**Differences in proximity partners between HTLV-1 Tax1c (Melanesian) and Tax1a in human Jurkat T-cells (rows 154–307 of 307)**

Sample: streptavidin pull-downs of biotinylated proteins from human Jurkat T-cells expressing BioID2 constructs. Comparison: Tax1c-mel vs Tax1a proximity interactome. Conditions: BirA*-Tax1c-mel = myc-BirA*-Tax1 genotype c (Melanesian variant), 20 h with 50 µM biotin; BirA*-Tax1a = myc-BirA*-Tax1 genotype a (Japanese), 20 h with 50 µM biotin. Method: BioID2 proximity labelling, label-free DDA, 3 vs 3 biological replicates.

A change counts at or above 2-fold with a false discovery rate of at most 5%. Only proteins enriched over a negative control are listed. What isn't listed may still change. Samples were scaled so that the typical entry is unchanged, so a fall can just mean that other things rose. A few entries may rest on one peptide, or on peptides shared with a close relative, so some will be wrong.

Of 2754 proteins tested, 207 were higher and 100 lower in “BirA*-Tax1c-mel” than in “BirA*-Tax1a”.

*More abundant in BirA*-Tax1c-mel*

| symbol | name | fold change | replicates agreeing |
| --- | --- | --- | --- |
| CWC15 | Spliceosome-associated protein CWC15 homolog | 3.3-fold | 3/3 |
| C9orf78 | Splicing factor C9orf78 | 3.3-fold | 3/3 |
| KIAA1143 | Uncharacterized protein KIAA1143 | 3.3-fold | 3/3 |
| RRP9 | U3 small nucleolar RNA-interacting protein 2 | 3.2-fold | 3/3 |
| HNRNPR | Heterogeneous nuclear ribonucleoprotein R | 3.2-fold | 3/3 |
| MRNIP | MRN complex-interacting protein | 3.2-fold | 3/3 |
| GATA3 | Trans-acting T-cell-specific transcription factor GATA-3 | 3.2-fold | 3/3 |
| TBCB | Tubulin-folding cofactor B | 3.2-fold | 3/3 |
| HNRNPD | Heterogeneous nuclear ribonucleoprotein D0 | 3.2-fold | 3/3 |
| CREB1 | Cyclic AMP-responsive element-binding protein 1 | 3.2-fold | 3/3 |
| CORO1C | Coronin-1C | 3.2-fold | 3/3 |
| IFT43 | Intraflagellar transport protein 43 homolog | 3.2-fold | 3/3 |
| MAPK1IP1L | MAPK-interacting and spindle-stabilizing protein-like | 3.1-fold | 3/3 |
| ZNF330 | Zinc finger protein 330 | 3.1-fold | 3/3 |
| CHTF8 | Chromosome transmission fidelity protein 8 homolog | 3.1-fold | 3/3 |
| CCNK | Cyclin-K | 3.1-fold | 3/3 |
| FTO | Alpha-ketoglutarate-dependent dioxygenase FTO | 3.1-fold | 3/3 |
| YY1 | Transcriptional repressor protein YY1 | 3-fold | 3/3 |
| SNW1 | SNW domain-containing protein 1 | 3-fold | 3/3 |
| SRSF9 | Serine/arginine-rich splicing factor 9 | 3-fold | 3/3 |
| LDB1 | LIM domain-binding protein 1 | 3-fold | 3/3 |
| PSPC1 | Paraspeckle component 1 | 2.9-fold | 3/3 |
| SEH1L | Nucleoporin SEH1 | 2.9-fold | 3/3 |
| MATR3 | Matrin-3 | 2.9-fold | 3/3 |
| MAFK | Transcription factor MafK | 2.9-fold | 3/3 |
| FAM168A | Protein FAM168A | 2.9-fold | 3/3 |
| LUC7L2 | Putative RNA-binding protein Luc7-like 2 | 2.9-fold | 3/3 |
| ZFAND2A | AN1-type zinc finger protein 2A | 2.9-fold | 3/3 |
| HNRNPH3 | Heterogeneous nuclear ribonucleoprotein H3 | 2.9-fold | 3/3 |
| WAC | WW domain-containing adapter protein with coiled-coil | 2.9-fold | 3/3 |
| CCNA2 | Cyclin-A2 | 2.9-fold | 3/3 |
| MAP3K2 | Mitogen-activated protein kinase kinase kinase 2 | 2.9-fold | 3/3 |
| PGM2L1 | Glucose 1,6-bisphosphate synthase | 2.9-fold | 3/3 |
| RPS16 | Small ribosomal subunit protein uS9 | 2.8-fold | 3/3 |
| CSNK1E | Casein kinase I isoform epsilon | 2.8-fold | 3/3 |
| KPNA4 | Importin subunit alpha-3 | 2.8-fold | 3/3 |
| BCL9 | B-cell CLL/lymphoma 9 protein | 2.8-fold | 3/3 |
| RNMT | mRNA cap guanine-N(7) methyltransferase | 2.8-fold | 3/3 |
| ITPK1 | Inositol-tetrakisphosphate 1-kinase | 2.8-fold | 3/3 |
| EIF4EBP1 | Eukaryotic translation initiation factor 4E-binding protein 1 | 2.8-fold | 3/3 |
| ELAVL1 | ELAV-like protein 1 | 2.7-fold | 3/3 |
| CARHSP1 | Calcium-regulated heat-stable protein 1 | 2.7-fold | 3/3 |
| ASDURF | ASNSD1 upstream open reading frame protein | 2.7-fold | 3/3 |
| C15orf40 | UPF0235 protein C15orf40 | 2.7-fold | 3/3 |
| ZFR | Zinc finger RNA-binding protein | 2.7-fold | 3/3 |
| VGLL4 | Transcription cofactor vestigial-like protein 4 | 2.7-fold | 3/3 |
| KLF5 | Krueppel-like factor 5 | 2.7-fold | 3/3 |
| KHDC4 | KH homology domain-containing protein 4 | 2.6-fold | 3/3 |
| PRCC | Proline-rich protein PRCC | 2.6-fold | 3/3 |
| KHDRBS1 | KH domain-containing, RNA-binding, signal transduction-associated protein 1 | 2.6-fold | 3/3 |
| POLR1D | Protein POLR1D, isoform 2 | 2.6-fold | 3/3 |
| TXNL4A | Thioredoxin-like protein 4A | 2.6-fold | 3/3 |
| CUL5 | Cullin-5 | 2.6-fold | 3/3 |
| REV3L | DNA polymerase zeta catalytic subunit | 2.6-fold | 3/3 |
| BCOR | BCL-6 corepressor | 2.5-fold | 3/3 |
| XIAP | E3 ubiquitin-protein ligase XIAP | 2.5-fold | 3/3 |
| RPS15 | Small ribosomal subunit protein uS19 | 2.5-fold | 3/3 |
| THOC2 | THO complex subunit 2 | 2.5-fold | 3/3 |
| MDM1 | Nuclear protein MDM1 | 2.5-fold | 3/3 |
| UBE2T | Ubiquitin-conjugating enzyme E2 T | 2.5-fold | 3/3 |
| HNRNPF | Heterogeneous nuclear ribonucleoprotein F | 2.5-fold | 3/3 |
| AP3S1 | AP-3 complex subunit sigma-1 | 2.5-fold | 3/3 |
| PBK | Lymphokine-activated killer T-cell-originated protein kinase | 2.5-fold | 3/3 |
| CDCA2 | Cell division cycle-associated protein 2 | 2.4-fold | 3/3 |
| SYF2 | Pre-mRNA-splicing factor SYF2 | 2.4-fold | 3/3 |
| PPHLN1 | Periphilin-1 | 2.4-fold | 3/3 |
| PPIL3 | Peptidyl-prolyl cis-trans isomerase-like 3 | 2.4-fold | 3/3 |
| EXOSC8 | Exosome complex component RRP43 | 2.4-fold | 3/3 |
| LIN7C | Protein lin-7 homolog C | 2.4-fold | 3/3 |
| PAIP2 | Polyadenylate-binding protein-interacting protein 2 | 2.4-fold | 3/3 |
| HVCN1 | Voltage-gated hydrogen channel 1 | 2.4-fold | 3/3 |
| EIF4A3 | Eukaryotic initiation factor 4A-III | 2.4-fold | 3/3 |
| PPP1CC | Serine/threonine-protein phosphatase PP1-gamma catalytic subunit | 2.4-fold | 3/3 |
| PPP1CA | Serine/threonine-protein phosphatase PP1-alpha catalytic subunit | 2.4-fold | 3/3 |
| PQBP1 | Polyglutamine-binding protein 1 | 2.4-fold | 3/3 |
| RBM14 | RNA-binding protein 14 | 2.4-fold | 3/3 |
| CWC25 | Pre-mRNA-splicing factor CWC25 homolog | 2.3-fold | 3/3 |
| BCL9L | B-cell CLL/lymphoma 9-like protein | 2.3-fold | 3/3 |
| KCNK4 | Potassium channel subfamily K member 4 | 2.3-fold | 3/3 |
| PCMT1 | Protein-L-isoaspartate(D-aspartate) O-methyltransferase | 2.3-fold | 3/3 |
| MAX | Protein max | 2.3-fold | 3/3 |
| PPIL2 | RING-type E3 ubiquitin-protein ligase PPIL2 | 2.3-fold | 3/3 |
| UFD1 | Ubiquitin recognition factor in ER-associated degradation protein 1 | 2.3-fold | 3/3 |
| ZNF326 | DBIRD complex subunit ZNF326 | 2.3-fold | 3/3 |
| DERPC | Decreased expression in renal and prostate cancer protein | 2.3-fold | 3/3 |
| ZMIZ2 | Zinc finger MIZ domain-containing protein 2 | 2.3-fold | 3/3 |
| PDIA6 | Protein disulfide-isomerase A6 | 2.3-fold | 3/3 |
| HMG20B | SWI/SNF-related matrix-associated actin-dependent regulator of chromatin subfamily E member 1-related | 2.3-fold | 3/3 |
| DNAAF11 | Dynein axonemal assembly factor 11 | 2.3-fold | 3/3 |
| PRDX6 | Peroxiredoxin-6 | 2.3-fold | 3/3 |
| CSRP1 | Cysteine and glycine-rich protein 1 | 2.3-fold | 3/3 |
| XRN2 | 5'-3' exoribonuclease 2 | 2.3-fold | 3/3 |
| RPS21 | Small ribosomal subunit protein eS21 | 2.3-fold | 3/3 |
| TCF3 | Transcription factor E2-alpha | 2.3-fold | 3/3 |
| SUGP1 | SURP and G-patch domain-containing protein 1 | 2.3-fold | 3/3 |
| CCNT2 | Cyclin-T2 | 2.3-fold | 3/3 |
| JUN | Transcription factor Jun | 2.3-fold | 3/3 |
| CPSF7 | Cleavage and polyadenylation specificity factor subunit 7 | 2.3-fold | 3/3 |
| RBM6 | RNA-binding protein 6 | 2.3-fold | 3/3 |
| PIN1 | Peptidyl-prolyl cis-trans isomerase NIMA-interacting 1 | 2.2-fold | 3/3 |
| NME1 | Nucleoside diphosphate kinase A | 2.2-fold | 3/3 |
| JPT2 | Jupiter microtubule associated homolog 2 | 2.2-fold | 3/3 |
| MAGOH | Protein mago nashi homolog | 2.2-fold | 3/3 |
| FSAF1 | 40S small subunit processome assembly factor 1 | 2.2-fold | 3/3 |
| NCOA5 | Nuclear receptor coactivator 5 | 2.2-fold | 3/3 |
| NONO | Non-POU domain-containing octamer-binding protein | 2.2-fold | 3/3 |
| PDCL3 | Phosducin-like protein 3 | 2.2-fold | 3/3 |
| RBM7 | RNA-binding protein 7 | 2.2-fold | 3/3 |
| SDCBP | Syntenin-1 | 2.2-fold | 3/3 |
| CFL1 | Cofilin-1 | 2.2-fold | 3/3 |
| MYB | Transcriptional activator Myb | 2.1-fold | 3/3 |
| PPP1R8 | Nuclear inhibitor of protein phosphatase 1 | 2.1-fold | 3/3 |
| UBE2D3 | Ubiquitin-conjugating enzyme E2 D3 | 2.1-fold | 3/3 |
| HINT1 | Adenosine 5'-monophosphoramidase HINT1 | 2.1-fold | 3/3 |
| RBM15B | Putative RNA-binding protein 15B | 2.1-fold | 3/3 |
| RBMX | RNA-binding motif protein, X chromosome | 2.1-fold | 3/3 |
| RPL9 | Large ribosomal subunit protein uL6 | 2.1-fold | 3/3 |
| TPX2 | Targeting protein for Xklp2 | 2.1-fold | 3/3 |
| ATF3 | Cyclic AMP-dependent transcription factor ATF-3 | 2.1-fold | 3/3 |
| CBX4 | E3 SUMO-protein ligase CBX4 | 2.1-fold | 3/3 |
| PLPBP | Pyridoxal phosphate homeostasis protein | 2.1-fold | 3/3 |
| MBIP | MAP3K12-binding inhibitory protein 1 | 2.1-fold | 3/3 |
| ZNF217 | Zinc finger protein 217 | 2-fold | 3/3 |
| ZNF410 | Zinc finger protein 410 | 2-fold | 3/3 |
| UHRF1 | E3 ubiquitin-protein ligase UHRF1 | 2-fold | 3/3 |
| NECAP2 | Adaptin ear-binding coat-associated protein 2 | 2-fold | 3/3 |
| FAM32A | Protein FAM32A | 2-fold | 3/3 |
| RAI1 | Retinoic acid-induced protein 1 | 2-fold | 3/3 |
| TIAL1 | Nucleolysin TIAR | 2-fold | 3/3 |
| KHDRBS3 | KH domain-containing, RNA-binding, signal transduction-associated protein 3 | 2-fold | 3/3 |
| ZNF746 | Zinc finger protein 746 | 2-fold | 3/3 |
| ZBED3 | Zinc finger BED domain-containing protein 3 | 2-fold | 3/3 |

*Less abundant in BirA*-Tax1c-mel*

| symbol | protein name | fold change | replicates agreeing |
| --- | --- | --- | --- |
| ATP5PD | ATP synthase peripheral stalk subunit d, mitochondrial | 2.3-fold | 3/3 |
| MAD2L2 | Mitotic spindle assembly checkpoint protein MAD2B | 2.3-fold | 3/3 |
| NFKB2 | Nuclear factor NF-kappa-B p100 subunit | 2.2-fold | 3/3 |
| ARF5 | ADP-ribosylation factor 5 | 2.2-fold | 3/3 |
| PATL1 | Protein PAT1 homolog 1 | 2.2-fold | 3/3 |
| GPHN | Gephyrin | 2.2-fold | 3/3 |
| ARFGAP1 | ADP-ribosylation factor GTPase-activating protein 1 | 2.2-fold | 3/3 |
| ADH5 | Alcohol dehydrogenase class-3 | 2.2-fold | 3/3 |
| SETD3 | Actin-histidine N-methyltransferase | 2.2-fold | 3/3 |
| PSMD6 | 26S proteasome non-ATPase regulatory subunit 6 | 2.2-fold | 2/2 |
| RTCB | RNA-splicing ligase RtcB homolog | 2.1-fold | 3/3 |
| MIA3 | Transport and Golgi organization protein 1 homolog | 2.1-fold | 3/3 |
| ANKRD17 | Ankyrin repeat domain-containing protein 17 | 2.1-fold | 3/3 |
| PCNT | Pericentrin | 2.1-fold | 3/3 |
| EIF2B2 | Translation initiation factor eIF2B subunit beta | 2.1-fold | 3/3 |
| BCL10 | B-cell lymphoma/leukemia 10 | 2.1-fold | 2/2 |
| ETFA | Electron transfer flavoprotein subunit alpha, mitochondrial | 2.1-fold | 3/3 |
| FAM98B | Protein FAM98B | 2.1-fold | 3/3 |
| CHD6 | Chromodomain-helicase-DNA-binding protein 6 | 2-fold | 3/3 |
| CABIN1 | Calcineurin-binding protein cabin-1 | 2-fold | 3/3 |
| SECISBP2 | Selenocysteine insertion sequence-binding protein 2 | 2-fold | 3/3 |
| GIGYF2 | GRB10-interacting GYF protein 2 | 2-fold | 3/3 |